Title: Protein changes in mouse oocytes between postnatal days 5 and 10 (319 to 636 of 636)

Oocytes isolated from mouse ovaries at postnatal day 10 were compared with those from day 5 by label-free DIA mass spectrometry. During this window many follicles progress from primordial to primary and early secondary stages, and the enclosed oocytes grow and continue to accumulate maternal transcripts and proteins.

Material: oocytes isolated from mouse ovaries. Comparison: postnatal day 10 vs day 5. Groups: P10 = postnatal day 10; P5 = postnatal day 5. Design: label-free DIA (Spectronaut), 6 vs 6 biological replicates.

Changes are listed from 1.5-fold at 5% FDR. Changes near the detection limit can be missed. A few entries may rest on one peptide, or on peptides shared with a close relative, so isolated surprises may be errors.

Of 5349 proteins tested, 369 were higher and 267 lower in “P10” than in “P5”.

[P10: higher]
Cenpf [E9Q3P4]: 2.1×, 6/6 agree; Akr1b1 [P45376]: 2.1×, 6/6 agree; Ldhb [P16125]: 2×, 6/6 agree; Aspm [Q8CJ27]: 2×, 6/6 agree; Sytl4 [Q9R0Q1]: 2×, 6/6 agree; Ybx2 [B2RUF0]: 2×, 6/6 agree; Prickle2 [Q80Y24]: 2×, 5/6 agree; Map1b [P14873]: 2×, 6/6 agree; Fhip2b [Q80YR2]: 2×, 5/5 agree; Ldhd [Q7TNG8]: 2×, 6/6 agree; Nlrp14 [Q6B966]: 2×, 6/6 agree; Tpi1 [P17751]: 2×, 6/6 agree; Cald1 [E9QA15]: 2×, 6/6 agree.
Rufy1 [Q8BIJ7]: 2×, 6/6 agree; Jam3 [Q9D8B7]: 2×, 6/6 agree; Tulp3 [O88413]: 2×, 5/6 agree; Asz1 [Q8VD46]: 2×, 6/6 agree; Ccdc134 [Q8C7V8]: 2×, 6/6 agree; Uhrf1 [Q8VDF2]: 2×, 6/6 agree; Plxnb2 [B2RXS4]: 2×, 6/6 agree; Ptpn18 [Q61152]: 2×, 6/6 agree; Bub1b [Q9Z1S0]: 2×, 6/6 agree; Vrtn [Q3SYK4]: 2×, 6/6 agree; Obox1 [Q9D350]: 2×, 6/6 agree; Stxbp6 [Q3TYA4]: 2×, 5/6 agree; Rock2 [P70336]: 2×, 6/6 agree.
Dppa5a [Q9CQS7]: 2×, 6/6 agree; Gnpda1 [O88958]: 1.9×, 6/6 agree; Klhdc2 [Q4G5Y1]: 1.9×, 6/6 agree; Myh11 [A0A338P6K2]: 1.9×, 6/6 agree; Gapdh [P16858]: 1.9×, 6/6 agree; Ifit1bl2 [Q3U687]: 1.9×, 6/6 agree; Slc7a1 [Q09143]: 1.9×, 6/6 agree; Selenoo [Q9DBC0]: 1.9×, 6/6 agree; Ube2d3 [P61079]: 1.9×, 6/6 agree; Fbxw24 [E9PXM9]: 1.9×, 6/6 agree; Gucy2e [P52785]: 1.9×, 6/6 agree; Lrr1 [D3YY91]: 1.9×, 6/6 agree; Acaa1b [Q8VCH0]: 1.9×, 6/6 agree.
Plk1 [Q07832]: 1.9×, 6/6 agree; Zfp57 [Q8C6P8]: 1.9×, 6/6 agree; Donson [Q9QXP4]: 1.9×, 6/6 agree; Acacb [E9Q4Z2]: 1.9×, 6/6 agree; Dpcd [Q8BPA8]: 1.9×, 6/6 agree; Stxbp4 [Q9WV89]: 1.9×, 6/6 agree; Acot13 [Q9CQR4]: 1.9×, 6/6 agree; Gnpda2 [Q9CRC9]: 1.9×, 6/6 agree; Fbxw15 [L7N1X6]: 1.9×, 6/6 agree; Plcl2 [Q8K394]: 1.8×, 6/6 agree; Dlgap5 [Q8K4R9]: 1.8×, 6/6 agree; Eps8 [Q08509]: 1.8×, 6/6 agree; Pank2 [Q7M753]: 1.8×, 6/6 agree.
Fbxw26 [Q8BI58]: 1.8×, 6/6 agree; Pfn2 [Q9JJV2]: 1.8×, 5/6 agree; Eras [Q7TN89]: 1.8×, 5/5 agree; Itsn1 [Q9Z0R4]: 1.8×, 6/6 agree; Spag1 [Q80ZX8]: 1.8×, 6/6 agree; Gstm1 [P10649]: 1.8×, 6/6 agree; Elobl [A6PWE0]: 1.8×, 6/6 agree; Tacc3 [Q9JJ11]: 1.8×, 6/6 agree; Npm2 [Q80W85]: 1.8×, 6/6 agree; Marcksl1 [P28667]: 1.8×, 6/6 agree; Nudt1 [P53368]: 1.8×, 5/5 agree; Gnas [P63094]: 1.8×, 6/6 agree; Zbed3 [Q9D0L1]: 1.8×, 6/6 agree.
Tppp3 [Q9CRB6]: 1.8×, 6/6 agree; Fabp5 [Q05816]: 1.8×, 6/6 agree; Cmpk2 [Q3U5Q7]: 1.8×, 6/6 agree; Gapdhs [Q64467]: 1.8×, 5/5 agree; Guf1 [Q8C3X4]: 1.8×, 6/6 agree; Osbpl8 [B9EJ86]: 1.8×, 6/6 agree; Ccdc91 [Q9D8L5]: 1.8×, 6/6 agree; Olfr1122 [Q8VGT9]: 1.8×, 6/6 agree; Pbp2 [Q8VIN1]: 1.8×, 5/5 agree; Khdc3 [Q9CWU5]: 1.8×, 6/6 agree; Basp1 [Q91XV3]: 1.8×, 6/6 agree; Marchf7 [Q9WV66]: 1.8×, 6/6 agree; Khdc1c [Q4KL78]: 1.8×, 6/6 agree.
Eif4enif1 [Q9EST3]: 1.8×, 6/6 agree; Gnaq [P21279]: 1.8×, 6/6 agree; Shq1 [Q7TMX5]: 1.8×, 6/6 agree; Rock1 [P70335]: 1.8×, 6/6 agree; Rfx7 [F8VPJ6]: 1.7×, 5/5 agree; Gnb4 [P29387]: 1.7×, 6/6 agree; Tom1l1 [Q923U0]: 1.7×, 6/6 agree; Acadsb [Q9DBL1]: 1.7×, 6/6 agree; Eef2k [O08796]: 1.7×, 6/6 agree; Crip2 [Q9DCT8]: 1.7×, 5/6 agree; Tyms [P07607]: 1.7×, 6/6 agree; Tsn [Q62348]: 1.7×, 6/6 agree; Abhd4 [Q8VD66]: 1.7×, 6/6 agree.
Rnf25 [E9Q446]: 1.7×, 6/6 agree; Alg10b [Q3UGP8]: 1.7×, 6/6 agree; Plac8 [Q9JI48]: 1.7×, 5/6 agree; Tmod3 [Q9JHJ0]: 1.7×, 6/6 agree; Cul1 [Q9WTX6]: 1.7×, 6/6 agree; Immp2l [Q8BPT6]: 1.7×, 4/5 agree; Nlrp4a [Q8BU40]: 1.7×, 6/6 agree; Slc30a3 [P97441]: 1.7×, 6/6 agree; Tubb5 [P99024]: 1.7×, 6/6 agree; Gtf2a1l [Q8R4I4]: 1.7×, 6/6 agree; Aldh7a1 [Q9DBF1]: 1.7×, 6/6 agree; Serinc1 [Q9QZI8]: 1.7×, 4/4 agree; Psmf1 [Q8BHL8]: 1.7×, 6/6 agree.
Rgs22 [G3UYX5]: 1.7×, 6/6 agree; Aldoart2 [A6ZI47]: 1.7×, 6/6 agree; Lama4 [P97927]: 1.7×, 5/5 agree; Patl2 [A2ARM1]: 1.7×, 6/6 agree; Man2c1 [Q91W89]: 1.7×, 6/6 agree; Cldn4 [O35054]: 1.7×, 4/4 agree; Nlrp4e [Q66X19]: 1.7×, 6/6 agree; Slc3a2 [P10852]: 1.7×, 6/6 agree; Gyg [K3W4S6]: 1.7×, 6/6 agree; Tuba1b [P05213]: 1.7×, 6/6 agree; Nanos2 [P60322]: 1.7×, 5/5 agree; Padi6 [Q8K3V4]: 1.7×, 6/6 agree; Sdcbp2 [Q99JZ0]: 1.7×, 6/6 agree.
Dynll2 [Q9D0M5]: 1.7×, 6/6 agree; Akr1a1 [Q9JII6]: 1.7×, 6/6 agree; Sugt1 [Q9CX34]: 1.7×, 6/6 agree; Glrx [Q9QUH0]: 1.7×, 6/6 agree; Actn3 [O88990]: 1.7×, 6/6 agree; Bst2 [Q8R2Q8]: 1.7×, 6/6 agree; Ctnnd1 [P30999]: 1.6×, 6/6 agree; Rab7a [P51150]: 1.6×, 6/6 agree; Btrc [Q3ULA2]: 1.6×, 6/6 agree; Acox3 [Q9EPL9]: 1.6×, 6/6 agree; Mindy1 [Q76LS9]: 1.6×, 6/6 agree; Galm [Q8K157]: 1.6×, 6/6 agree; Wdr82 [Q8BFQ4]: 1.6×, 6/6 agree.
Septin2 [P42208]: 1.6×, 6/6 agree; Fbp2 [P70695]: 1.6×, 6/6 agree; Zp1 [Q62005]: 1.6×, 6/6 agree; Igf2bp2 [Q5SF07]: 1.6×, 6/6 agree; Zp2 [P20239]: 1.6×, 6/6 agree; Eps15 [P42567]: 1.6×, 6/6 agree; Chd9 [Q8BYH8]: 1.6×, 6/6 agree; Apba2 [P98084]: 1.6×, 6/6 agree; Rab38 [Q8QZZ8]: 1.6×, 6/6 agree; Fbxw17 [Q8CFE8]: 1.6×, 6/6 agree; Pdlim7 [Q3TJD7]: 1.6×, 6/6 agree; Fmnl2 [A2APV2]: 1.6×, 6/6 agree; Sugp1 [Q8CH02]: 1.6×, 6/6 agree.
Cnn3 [Q9DAW9]: 1.6×, 6/6 agree; Mindy3 [Q9CV28]: 1.6×, 6/6 agree; Pex5 [O09012]: 1.6×, 6/6 agree; Gyg1 [Q9R062]: 1.6×, 6/6 agree; Mapk8ip3 [Q9ESN9]: 1.6×, 6/6 agree; Kbtbd7 [G5E8C2]: 1.6×, 6/6 agree; Uchl1 [Q9R0P9]: 1.6×, 6/6 agree; Jakmip1 [Q8BVL9]: 1.6×, 5/6 agree; Caprin2 [Q05A80]: 1.6×, 6/6 agree; Slc16a1 [P53986]: 1.6×, 6/6 agree; Vamp7 [P70280]: 1.6×, 6/6 agree; Tubb3 [Q9ERD7]: 1.6×, 6/6 agree; Rab4a [P56371]: 1.6×, 6/6 agree.
Ppox [P51175]: 1.6×, 6/6 agree; Cd9 [P40240]: 1.6×, 6/6 agree; Atl1 [Q8BH66]: 1.6×, 6/6 agree; Gng12 [Q9DAS9]: 1.6×, 6/6 agree; Ptprf [A2A8L5]: 1.6×, 6/6 agree; Tyrp1 [A2ADJ6]: 1.6×, 6/6 agree; Anxa6 [P14824]: 1.6×, 6/6 agree; Cd2ap [Q9JLQ0]: 1.6×, 6/6 agree; Slc38a9 [Q8BGD6]: 1.6×, 6/6 agree; Acaa1a [Q921H8]: 1.6×, 6/6 agree; Ube2k [P61087]: 1.6×, 6/6 agree; Prdx1 [P35700]: 1.6×, 6/6 agree; Cth [Q8VCN5]: 1.6×, 4/4 agree.
Gabrr2 [P56476]: 1.6×, 6/6 agree; Aspscr1 [Q8VBT9]: 1.6×, 6/6 agree; Ago2 [Q8CJG0]: 1.6×, 6/6 agree; Fbxo3 [Q9DC63]: 1.6×, 6/6 agree; Ybx3 [Q9JKB3]: 1.6×, 6/6 agree; Cgn [P59242]: 1.6×, 6/6 agree; Rras2 [P62071]: 1.6×, 6/6 agree; Tubb6 [Q922F4]: 1.6×, 6/6 agree; Gk [Q64516]: 1.5×, 6/6 agree; Cep131 [Q62036]: 1.5×, 6/6 agree; Ctnna1 [P26231]: 1.5×, 6/6 agree; Dzip1 [Q8BMD2]: 1.5×, 6/6 agree; Vamp4 [O70480]: 1.5×, 6/6 agree.
Impdh2 [P24547]: 1.5×, 6/6 agree; Eif4e1b [Q3UTA9]: 1.5×, 6/6 agree; Ttn [A2ASS6]: 1.5×, 6/6 agree; Nudc [O35685]: 1.5×, 6/6 agree; Gmds [Q8K0C9]: 1.5×, 6/6 agree; Tmem63b [Q3TWI9]: 1.5×, 5/6 agree; Gpcpd1 [Q8C0L9]: 1.5×, 6/6 agree; Me1 [Q3TQP6]: 1.5×, 6/6 agree; Pdcd10 [Q8VE70]: 1.5×, 6/6 agree; Osbpl10 [S4R1M9]: 1.5×, 6/6 agree; Tprn [A2AI08]: 1.5×, 6/6 agree; Fhip1a [Q505K2]: 1.5×, 6/6 agree; Aifm1 [Q9Z0X1]: 1.5×, 6/6 agree.
Spart [Q8R1X6]: 1.5×, 6/6 agree; Vil1 [Q62468]: 1.5×, 6/6 agree; Jpt2 [Q6PGH2]: 1.5×, 6/6 agree; Cxadr [P97792]: 1.5×, 6/6 agree; Mitd1 [Q8VDV8]: 1.5×, 2/2 agree; G6pdx [Q00612]: 1.5×, 6/6 agree; Tmem165 [P52875]: 1.5×, 6/6 agree; Fahd2a [Q3TC72]: 1.5×, 6/6 agree; Tpm3 [E9Q7Q3]: 1.5×, 6/6 agree; Pycr3 [Q9DCC4]: 1.5×, 6/6 agree; Ranbp17 [Q99NF8]: 1.5×, 6/6 agree; Rnpep [Q8VCT3]: 1.5×, 6/6 agree; Dock1 [Q8BUR4]: 1.5×, 6/6 agree.
Lhpp [Q9D7I5]: 1.5×, 6/6 agree; Cnpy4 [Q8BQ47]: 1.5×, 6/6 agree; Chmp1b2 [Q9CQD4]: 1.5×, 6/6 agree; Plaa [P27612]: 1.5×, 6/6 agree; Ibtk [Q6ZPR6]: 1.5×, 4/5 agree; Ptgr1 [Q91YR9]: 1.5×, 5/6 agree; Tuba1c [P68373]: 1.5×, 6/6 agree; Carhsp1 [Q9CR86]: 1.5×, 6/6 agree; Cdk5 [P49615]: 1.5×, 6/6 agree; Lrrc45 [Q8CIM1]: 1.5×, 6/6 agree; Ecpas [Q6PDI5]: 1.5×, 6/6 agree; Dennd3 [A2RT67]: 1.5×, 5/5 agree; Lbr [Q3U9G9]: 1.5×, 6/6 agree.

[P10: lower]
Ckmt1/Ckmt2 [P30275]: 1.7×, 6/6 agree; Ccnk [O88874]: 1.7×, 5/6 agree; Banf1 [O54962]: 1.7×, 6/6 agree; Gabpb1 [Q3UT69]: 1.7×, 5/6 agree; Grsf1 [Q8C5Q4]: 1.7×, 6/6 agree; Figla [O55208]: 1.7×, 6/6 agree; Fam98b [Q80VD1]: 1.7×, 6/6 agree; Ccar2 [Q8VDP4]: 1.7×, 6/6 agree; Lamp2 [P17047]: 1.7×, 5/6 agree; Ccdc88c [Q6VGS5]: 1.6×, 6/6 agree; Tm7sf2 [Q71KT5]: 1.6×, 6/6 agree; Atg4b [Q8BGE6]: 1.6×, 5/6 agree; Mrpl51 [Q9CPY1]: 1.6×, 4/4 agree; Ncstn [P57716]: 1.6×, 6/6 agree; Mmut [P16332]: 1.6×, 6/6 agree; Sts [P50427]: 1.6×, 5/6 agree; Zc3h14 [Q8BJ05]: 1.6×, 6/6 agree; Tmem214 [Q8BM55]: 1.6×, 6/6 agree; Smarcb1 [Q9Z0H3]: 1.6×, 6/6 agree; Scaf11 [E9PZM7]: 1.6×, 6/6 agree; Ik [Q9Z1M8]: 1.6×, 6/6 agree; Ccdc85c [E9Q6B2]: 1.6×, 5/5 agree; Sgpl1 [Q8R0X7]: 1.6×, 6/6 agree; Prmt5 [Q8CIG8]: 1.6×, 6/6 agree.
Macrod1 [Q922B1]: 1.6×, 6/6 agree; Abl2 [F8VQH0]: 1.6×, 6/6 agree; Sphk2 [Q9JIA7]: 1.6×, 6/6 agree; Cbx3 [P23198]: 1.6×, 6/6 agree; Ctsd [P18242]: 1.6×, 6/6 agree; Sord [Q64442]: 1.6×, 6/6 agree; 1700067K01Rik [Q8CF25]: 1.6×, 6/6 agree; Khdrbs1 [Q60749]: 1.6×, 6/6 agree; Dnaaf5 [B9EJR8]: 1.6×, 6/6 agree; Hdgf [P51859]: 1.6×, 6/6 agree; Taldo1 [Q93092]: 1.6×, 6/6 agree; Dhrs7b [Q99J47]: 1.6×, 6/6 agree; Mogs [Q80UM7]: 1.6×, 6/6 agree; Elp3 [Q9CZX0]: 1.6×, 6/6 agree; Hmga1 [P17095]: 1.6×, 6/6 agree; Sdad1 [Q80UZ2]: 1.6×, 6/6 agree; Gpkow [Q56A08]: 1.6×, 6/6 agree; Opa3 [Q505D7]: 1.6×, 6/6 agree; Rbm15 [Q0VBL3]: 1.6×, 6/6 agree; Hadh [Q61425]: 1.6×, 6/6 agree; Yme1l1 [O88967]: 1.6×, 6/6 agree; Srrm1 [Q52KI8]: 1.6×, 6/6 agree; Ncbp2 [Q9CQ49]: 1.6×, 6/6 agree; Srsf11 [Q3UIX4]: 1.6×, 6/6 agree.
Snx5 [Q9D8U8]: 1.6×, 6/6 agree; Slc9a8 [Q8R4D1]: 1.6×, 6/6 agree; Grpel1 [Q99LP6]: 1.6×, 6/6 agree; Hmgb2 [P30681]: 1.6×, 6/6 agree; Nop2 [E9QN31]: 1.6×, 6/6 agree; Luc7l [Q9CYI4]: 1.6×, 6/6 agree; Khsrp [Q3U0V1]: 1.6×, 6/6 agree; Ufc1 [Q9CR09]: 1.6×, 6/6 agree; Htatsf1 [Q8BGC0]: 1.6×, 6/6 agree; Trim71 [Q1PSW8]: 1.6×, 6/6 agree; Rufy3 [A0A0G2JFT8]: 1.6×, 6/6 agree; Nfu1 [Q9QZ23]: 1.6×, 6/6 agree; Sqstm1 [Q64337]: 1.6×, 6/6 agree; Agpat1 [O35083]: 1.6×, 6/6 agree; Hmgcs1 [Q8JZK9]: 1.6×, 6/6 agree; Snx6 [Q6P8X1]: 1.6×, 6/6 agree; Bckdha [Q3U3J1]: 1.6×, 6/6 agree; Stmn1 [P54227]: 1.5×, 6/6 agree; Taco1 [Q8K0Z7]: 1.5×, 6/6 agree; Cwc15 [Q9JHS9]: 1.5×, 6/6 agree; Npm1 [Q61937]: 1.5×, 6/6 agree; Mdc1 [Q5PSV9]: 1.5×, 6/6 agree; Snx2 [Q9CWK8]: 1.5×, 6/6 agree; Dut [Q9CQ43]: 1.5×, 6/6 agree.
Fasn [P19096]: 1.5×, 6/6 agree; Mre11 [Q61216]: 1.5×, 6/6 agree; Cad [B2RQC6]: 1.5×, 6/6 agree; Timm10 [P62073]: 1.5×, 6/6 agree; Rnf141 [Q99MB7]: 1.5×, 6/6 agree; Elapor2 [Q3UZV7]: 1.5×, 6/6 agree; Mrps2 [Q924T2]: 1.5×, 5/6 agree; Malt1 [Q2TBA3]: 1.5×, 6/6 agree; Coq6 [Q8R1S0]: 1.5×, 6/6 agree; Cept1 [Q8BGS7]: 1.5×, 6/6 agree; Thoc7 [Q7TMY4]: 1.5×, 5/6 agree; Hnrnph2 [P70333]: 1.5×, 6/6 agree; M6pr [P24668]: 1.5×, 6/6 agree; Hmgn2 [P09602]: 1.5×, 6/6 agree; Naglu [O88325]: 1.5×, 6/6 agree; Tsnax [Q9QZE7]: 1.5×, 6/6 agree; Tra2a [A0A0N4SVC2]: 1.5×, 6/6 agree; Sbno1 [B2RRI2]: 1.5×, 6/6 agree; Mrps31 [Q61733]: 1.5×, 6/6 agree; H2bc7/H2bc9/H2bc4/… [P10853]: 1.5×, 6/6 agree; Hspa14 [Q99M31]: 1.5×, 6/6 agree; Dpf2 [Q61103]: 1.5×, 6/6 agree; Prep [Q9QUR6]: 1.5×, 6/6 agree; Ankrd17 [Q99NH0]: 1.5×, 6/6 agree.
Ctr9 [Q62018]: 1.5×, 6/6 agree.